Mus musculus Mt2 (Metallothionein-2)

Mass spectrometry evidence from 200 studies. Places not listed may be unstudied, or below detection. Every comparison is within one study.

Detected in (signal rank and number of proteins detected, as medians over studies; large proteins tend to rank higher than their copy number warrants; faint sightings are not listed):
  pancreatic cancer organoids  #110 of 5100 (1 study)
  amniotic fluid  #190 of 530 (1 study)
  spinal cord  #700 of 5400 (2 studies, 690 to 710)
  cortico-hippocampal neurons  #620 of 3800 (1 study)
  stomach  #970 of 8000 (2 studies, 460 to 1500)
  synovial fluid  #510 of 2000 (1 study)
  pancreatic epithelial cells  #880 of 5400 (1 study)
  pancreas  #1100 of 7900 (1 study)
  pulmonary artery smooth muscle cells  #630 of 2200 (1 study)
  BV-2 cells  #1100 of 6000 (3 studies, 490 to 1800)
  cerebrospinal fluid  #730 of 2500 (2 studies, 400 to 1100)
  intestinal organoids  #1000 of 4400 (2 studies, 720 to 1300)
  E0771 cells  #1200 of 6000 (1 study)
  corpus callosum  #1000 of 4500 (1 study)
  hepatocytes  #1400 of 7100 (2 studies, 690 to 2000)
  T cells  #1400 of 7400 (1 study)
  round spermatids  #1300 of 6100 (2 studies, 340 to 2300)
  embryonic stem cells  #1300 of 5600 (11 studies, middle half 940 to 2100)
  Hoxb8-FL cells  #880 of 2600 (1 study)
  spermatocytes  #1500 of 7000 (1 study)
  intestinal epithelial cells  #1600 of 7300 (1 study)
  visceral adipose tissue  #1700 of 8700 (1 study)
  pericytes  #1400 of 5000 (1 study)
  preCFU-E bone marrow progenitors  #1300 of 4400 (1 study)
  primary myoblasts  #1500 of 6000 (1 study)
  cultured microglia  #1700 of 7000 (1 study)
  ML-1 cells  #1700 of 7000 (1 study)
  thoracic aorta  #1900 of 7900 (1 study)
  testis  #1600 of 5900 (5 studies, 890 to 3800)
  IMG microglial cells  #1900 of 7700 (2 studies, 1800 to 2000)
  embryonic cerebral cortex  #1600 of 5300 (1 study)
  brain endothelial cells  #1700 of 5800 (2 studies, 1100 to 2300)
  cytotoxic T cells  #1800 of 6600 (5 studies, 1300 to 2500)
  blastocyst  #1500 of 4200 (1 study)
  AML12 cells  #1500 of 4100 (1 study)
  colon  #1800 of 5600 (2 studies, 1400 to 2200)
  reticulocytes  #1200 of 2500 (1 study)
  forepaw  #1100 of 1800 (1 study)
  GT1-7 cells  #1700 of 3700 (1 study)
  Ba/F3 cells  #2200 of 5700 (1 study)
  B16 cells  #2200 of 5600 (1 study)
  cecum  #1900 of 4200 (1 study)
  MIN6 cells  #1600 of 3000 (1 study)
  urine  #1400 of 2000 (1 study)
  right ventricle  #2200 of 5000 (2 studies, 2100 to 2300)
  pancreatic islets  #2000 of 4100 (4 studies, 470 to 3100)
  cortical neurons  #2800 of 7700 (2 studies, 170 to 5400)
  hypothalamus  #2300 of 5100 (2 studies, 2200 to 2400)
  spermatogonia  #2500 of 5900 (2 studies, 2100 to 3000)
  heart left ventricle  #2100 of 4200 (1 study)
  left ventricle  #2400 of 4900 (2 studies, 2000 to 2700)
  hippocampal neurons  #3000 of 8000 (1 study)
  kidney  #2900 of 7300 (4 studies, 2400 to 4500)
  muscle satellite cells  #1800 of 2700 (1 study)
  LLC cells  #2600 of 5500 (1 study)
  bone marrow-derived macrophages  #2700 of 6200 (5 studies, 1000 to 4400)
  hippocampus  #2300 of 4200 (9 studies, middle half 2100 to 2900)
  CD8 T cells  #3000 of 7100 (5 studies, 620 to 4700)
  cortical astrocytes  #2900 of 6500 (1 study)
  heart  #2300 of 4300 (6 studies, 1000 to 3600)
  brain  #2800 of 5800 (10 studies, middle half 1400 to 4400)
  C2C12 myotubes  #2700 of 5400 (2 studies, 890 to 4500)
  gastric epithelial cells  #2500 of 4400 (1 study)
  cerebral cortex  #3200 of 6900 (6 studies, 2400 to 5900)
  subcutaneous adipose tissue  #3600 of 8700 (1 study)
  ovary  #3200 of 6900 (2 studies, 2700 to 3700)
  embryonic fibroblasts  #3200 of 6900 (8 studies, middle half 1100 to 4300)
  posterior presomitic mesoderm  #3400 of 7400 (1 study)
  intestine  #3500 of 7800 (2 studies, 2000 to 5000)
  immortalized bone marrow-derived macrophages  #3100 of 6300 (1 study)
  spinal cord stem cell cultures  #2800 of 4900 (1 study)
  preMegE bone marrow progenitors  #2600 of 4200 (1 study)
  J774A.1 cells  #3100 of 5900 (1 study)
  prefrontal cortex  #3100 of 5600 (2 studies, 2800 to 3300)
  right atrium  #3100 of 5500 (1 study)
  cortical GFP-negative cells  #2800 of 4700 (1 study)
  liver sinusoidal endothelial cells  #3400 of 6500 (1 study)
  left atrium  #3200 of 5500 (1 study)
  neocortex  #3200 of 5100 (1 study)
  anterior presomitic mesoderm  #3900 of 7500 (1 study)
  liver-recruited macrophages  #3100 of 4600 (1 study)
  RAW264.7 cells  #3300 of 5300 (3 studies, 2100 to 3600)
  somites  #4000 of 7500 (1 study)
  gonadal white adipocytes  #4200 of 7600 (1 study)
  brown adipose tissue  #4300 of 7900 (1 study)
  embryo head  #4300 of 7400 (1 study)
  B16-F10 cells  #4500 of 7400 (1 study)
  Th2 cells  #4500 of 7200 (1 study)
  lung fibroblasts  #4800 of 7100 (1 study)
  blood progenitor cells  #5400 of 8300 (1 study)
  thalamus  #5800 of 8800 (1 study)
  hepatoma cells  #5900 of 8600 (1 study)

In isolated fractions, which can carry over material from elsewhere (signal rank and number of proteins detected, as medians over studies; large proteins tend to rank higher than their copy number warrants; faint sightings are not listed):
  cytotoxic T cells, culture medium  #120 of 1000 (1 study)
  bone marrow neutrophils, neutrophil extracellular traps (Mus musculus with SFTS virus)  #260 of 4200 (1 study)
  astrocytes, culture medium  #600 of 3400 (1 study)
  stem cells, chromatin  #1200 of 4300 (1 study)

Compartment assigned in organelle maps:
  cytosol  E14TG2a cells

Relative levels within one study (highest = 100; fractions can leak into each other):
  left ventricle 100, right ventricle 82, right atrium 45, left atrium 33
  BV-2 cells 100, microglia 16, cultured microglia 15
  cerebellum 100, hippocampus 65, cerebral cortex 45

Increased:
  50 uM H2O2 for 6 h vs untreated — mouse 661W photoreceptor-derived cells — 2.5× (n=3)
  trametinib plus nintedanib (3 days) vs untreated — secreted proteins in concentrated culture supernatant of mouse 9091 pancreatic cancer cells — 2.2× (n=3)
  TLR9 ligand added vs none, in wild-type B cells stimulated with anti-IgM and anti-CD40 — splenic CD23+ B cells from mice, purified and stimulated in vitro — 1.8× (n=4)
  anti-CD40 (40 h) vs naive — B cells purified from lymph nodes of adult C57BL/6 mice — 3× (n=3)
  anti-CD40 + IL-4 (40 h) vs naive — B cells purified from lymph nodes of adult C57BL/6 mice — 3.8× (n=3)
  anti-IgM + anti-CD40 + IL-4 (40 h) vs naive — B cells purified from lymph nodes of adult C57BL/6 mice — 8.1× (n=3)
  anti-IgM + IL-4 (40 h) vs naive — B cells purified from lymph nodes of adult C57BL/6 mice — 15× (n=3)
  quizartinib (24 h) vs untreated — mouse Ba/F3 cells expressing FLT3-ITD with the insertion in the juxtamembrane domain — 2.5× (n=4)
  Compound 27 Elovl1 inhibitor (7 days) vs vehicle — membrane fraction of bone marrow cells from INR leukemic mice co-cultured with bone marrow endothelial cells — 6.5× (n=3)
  LPS plus dexamethasone vs LPS alone (24 h) — bone marrow-derived macrophages differentiated in vitro with M-CSF from C57BL/6J mice — 8.2× (n=4)
  4 weeks vs 1 week of age — brain of C57BL/6J mice — 3.4× (n=9)
  CD3/CD28 activation for 48 h vs non-stimulated, empty vector — primary CD4+ T cells from mice transduced with an empty vector — 1.5× (n=4)
  Dot1l knockout vs wild type — mouse CD8 T cells activated and expanded in culture for 8 days — 3.9× (n=4)
  SGC-0946 vs DMSO — mouse CD8 T cells activated and expanded in culture for 8 days — 3.9× (n=4)
  germ-free vs conventional microbiota — cecum of adult female C57BL/6J mice — 2.5× (n=7)
  APP/PS1 transgenic vs wild type — cerebellum of 2.5-month-old mice — 1.5× (n=4)
  lysolecithin lesion at 14 dpi vs no injection — corpus callosum of mice — 2.5× (n=5)
  2i + LIF medium vs serum + LIF medium — 46C mouse embryonic stem cells — 1.7× (n=2)
  epiblast-like cells (48 h differentiation) vs naive embryonic stem cells, both wild type — epiblast-like cells differentiated for 48 h from mouse J1 embryonic stem cells vs naive mouse J1 embryonic stem cells cultured in 2i/LIF — 5× (n=3)
  COX10 knockout vs wild type — gastrocnemius muscle of adult male mice — 11× (n=3)
  Lrrc58 siRNA A vs scramble siRNA — primary hepatocytes isolated from mouse liver, cultured — 1.6× (n=5)
  pilocarpine-induced status epilepticus vs mock treatment, both 24 h after, diazepam given to both — hippocampus of adult male C57BL/6N mice — 2.4× (n=4)
  differentiated enterocyte-like state (Wnt inhibition with IWP-2) vs crypt-like state (Wnt stimulation with CHIR99021) — mini-gut organoids grown from mouse Lgr5+ intestinal stem cells in Matrigel — 27× (n=3)
  differentiated (Wnt inhibition, IWP-2) vs crypt-like (Wnt stimulation, CHIR99021) — mini-gut organoids grown in Matrigel from mouse Lgr5+ intestinal stem cells — 27× (n=3)
  4-OHT-induced Cdk8 deletion (Cdk8/19 knockout) vs ethanol vehicle — small intestinal organoids from VillinCreER T2 Cdk8 flox/flox Cdk19 knockout mice — 1.7× (n=3)
  sepsis-associated acute kidney injury vs sepsis without kidney injury, both 24 h after LPS — kidney of adult male C57BL/6 mice — quantified only in SA-AKI (n=6)
  ischemia-reperfusion injury vs sham, both on control diet — kidney of male mice — quantified only in IRI control diet (n=3)
  ischemia-reperfusion injury vs sham, both on methionine-deprived diet — kidney of male mice — 3.8× (n=3)
  liver-specific Uox knockout vs control — kidney of mice with hepatocyte-specific Uox deletion and control mice — 2.5× (n=6)
  high-fat diet, L-NAME and chronic hypoxia vs standard chow diet — left ventricle of adult mice — 3.1× (n=5)
  Apc/Smad4 intestinal cancer cachexia vs wild-type littermates, females — liver of C57BL/6N-background mice — 2.6× (n=2)
  Apc/Smad4 intestinal cancer cachexia vs wild-type littermates, males — liver of C57BL/6N-background mice — 3.7× (n=2)
  SEKI melanoma xenograft cachexia vs tumour-free controls, females — liver of BALB/c nude mice — 4.9× (n=2)
  SEKI melanoma xenograft cachexia vs tumour-free controls, males — liver of BALB/c nude mice — 5× (n=2)
  CDAHFD vs regular chow — liver of mice — 7× (n=6)
  CCl4 vs olive oil control — liver of male C57BL/6 mice — 8.1× (n=3)
  advanced NASH (fibrotic) vs normal — liver of mice — 2.4× (n=8)
  C26 tumour-bearing cachexia vs PBS control, both vehicle-treated — liver of adult male CD2F1 mice — 460× (n=4)
  LPS plus insulin vs saline control — lung of adult male C57BL/6 mice — quantified only in LPS + insulin (n=3)
  bleomycin (21 days) vs PBS, in wild type — lung of adult C57BL/6J mice — 4× (n=3)
  IL-4 and IL-33 vs untreated — cultured primary mouse mast cells — 2.6× (n=4)
  IgE, IL-4 and IL-33 vs untreated — cultured primary mouse mast cells — 3.5× (n=4)
  Ndufs4 knockout vs non-targeting control — allograft tumors of mouse melanoma cells grown in C57BL/6 mice — 2.2× (n=4)
  tirapazamine-resistant subline (kept in 5 µM tirapazamine) vs parental line — mouse MH22a hepatoma cells — 2.4× (n=3)
  Tmed6 knockdown vs control — mouse MIN6 pancreatic beta-cells — 2.4× (n=4)
  lean-mouse adipocyte EVs (ultracentrifugation) vs vehicle — SILAC heavy-labelled mouse MIN6 insulinoma cells — 1.8× (n=4)
  RNF185 shRNA knockdown vs empty pLKO vector control — mouse prostate cancer MPC3 cells — quantified only in RNF185 knockdown (n=3)
  24 h 2D culture of primary hepatocytes vs whole liver — primary hepatocytes isolated from liver of adult male C57BL/6NTac mice and 2D-cultured vs liver of adult male C57BL/6NTac mice — 34× (n=8)
  IFN-γ and LPS (24 h) vs untreated — mouse RAW264.7 macrophage cell line — 17× (n=3, technical repeats)
  rd10 retinal degeneration vs wild type — retinas of young adult C57BL/6J mice raised in the dark until P28 then in cyclic light — quantified only in rd10 (n=6)
  Pkp2 conditional knockout vs control — right ventricle of mice — 2× (n=5)
  chronic hypoxia vs standard chow diet (normoxia) — right ventricle of adult mice — 2.9× (n=4)
  p300/CBP double knockout (day 5) vs wild type — tibialis anterior skeletal muscle of adult mice — 2.8× (n=3)
  imiquimod with vehicle gel vs vehicle gel only — back skin of adult mice — 1.6× (n=6)
  dietary restriction vs ad libitum feeding — small intestinal crypts of young mice — 2.5× (n=4)
  early diplotene vs late pachytene spermatocytes — sorted male germ cells from mouse testis — 3.7× (n=3)
  NHWD870 (4 mg/kg, 3 weeks) vs untreated — testis of six-week-old male C57 mice — 1.4× (n=3)

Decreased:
  24 h starvation vs untreated — cultured Kras-driven mouse cancer cells (PMXS vector control line) — 4.9× (n=3)
  wild-type C. rodentium-attached cells (6 dpi) vs uninfected — EpCAM+ colonic epithelial cells sorted from distal colon of C57BL/6 mice — 4.4× (n=3)
  CRM12 C. rodentium-attached cells (6 dpi) vs uninfected — EpCAM+ colonic epithelial cells sorted from distal colon of C57BL/6 mice — 4× (n=3)
  oxaliplatin (50 uM, 48 h) vs vehicle — cultured dorsal root ganglion explants of adult wild-type mice — 1.7× (n=4)
  CYLD-deficient vs wild-type, day 3 of reprogramming — mouse embryonic fibroblasts and early iPSC colonies during reprogramming with Yamanaka factors — 3.8× (n=3)
  CYLD-deficient vs wild-type, day 4 of reprogramming — mouse embryonic fibroblasts and early iPSC colonies during reprogramming with Yamanaka factors — 4.5× (n=3)
  serum/LIF steady state vs 2iL ground state — mouse E14Tg2a embryonic stem cells — 2.4× (n=3)
  2iL to serum/LIF for 1 day vs 2iL — mouse E14Tg2a embryonic stem cells — 3.2× (n=3)
  2iL to serum/LIF for 3 days vs 2iL — mouse E14Tg2a embryonic stem cells — 2.2× (n=3)
  2iL to serum/LIF for 7 days vs 2iL — mouse E14Tg2a embryonic stem cells — 3.6× (n=3)
  CHIR99021 only (PD0325901 withdrawn) for 3 days vs 2iL — mouse E14Tg2a embryonic stem cells — 3.6× (n=3)
  Kras G12D induction (doxycycline 24 h) vs uninduced — organic phase (non-RNA-bound) protein fraction (OOPS) of mouse iKras pancreatic ductal adenocarcinoma cells — 1.6× (n=8)
  wild-type Citrobacter rodentium infection vs uninfected — intestinal epithelial cells isolated from the colon of mice — 3× (n=2)
  4 weeks vs 1 week of age — kidney of C57BL/6J mice — 1.7× (n=10)
  methionine-deprived diet vs control diet, both after ischemia-reperfusion injury — kidney of male mice — 2.8× (n=3)
  Slc33a1 knockout with empty vector vs Slc33a1 cDNA add-back — Slc33a1 knockout KPK mouse lung cancer cells — 2.7× (n=3)
  4 weeks vs 1 week of age — liver of C57BL/6J mice — 3.6× (n=10)
  with gut microbiota vs germ-free, both fed high oleic safflower oil diet — liver of mice — 2.6× (n=5)
  Adh5 knockout vs wild type, both bleomycin-treated — lung of adult C57BL/6J mice — 2.5× (n=3)
  450 mOsm/l medium vs 350 mOsm/l control, both at 37 °C — quiescent primary lung fibroblasts from mice, grown to confluence in culture — 1.7× (n=2)
  siRNA knockdown vs negative control siRNA — cultured NG2-positive pericytes from mouse skin — 2.2× (n=3)
  round spermatids vs late diplotene spermatocytes — sorted male germ cells from mouse testis — 3.3× (n=3)
  cligosiban vs vehicle gel, both with imiquimod — back skin of adult mice — 1.9× (n=6)
  anti-IL-17RA antibody vs vehicle gel, both with imiquimod — back skin of adult mice — 2.2× (n=6)
  4 weeks vs 1 week of age — spleen of C57BL/6J mice — 2.8× (n=10)
  8 weeks vs 4 weeks of age — spleen of C57BL/6J mice — 4.3× (n=10)
  IRE1 knockout vs wild type — murine T cells — 1.8× (n=3)

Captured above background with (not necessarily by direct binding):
  LysoTag lysosome IP vs mock IP, wild-type VPS35 — anti-HA pull-downs from immortalized mouse embryonic fibroblasts — 18× (n=6)
  LysoTag lysosome IP vs mock IP — anti-HA pull-downs from homozygous VPS35 D620N knock-in mouse embryonic fibroblasts — 8.3× (n=6)

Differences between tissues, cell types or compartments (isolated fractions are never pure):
  left atrium vs left ventricle — heart tissue of mice — 2.9× lower (n=3)
  preCFU-E vs preMegE, both wild type — Mus musculus — 4× higher (n=3)
  right atrium vs right ventricle — heart tissue of mice — 1.8× lower (n=3)